## Fh1, Fumarate hydratase, mitochondrial, Mus musculus [IPI00129928]

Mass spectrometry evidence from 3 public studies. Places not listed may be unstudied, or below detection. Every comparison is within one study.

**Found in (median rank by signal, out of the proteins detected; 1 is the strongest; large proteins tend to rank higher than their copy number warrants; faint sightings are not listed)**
• plantaris muscle; #43 of 300 (1 study)
• Hepa 1-6 cells; #390 of 4500 (1 study)
• striatum; #2800 of 7800 (1 study)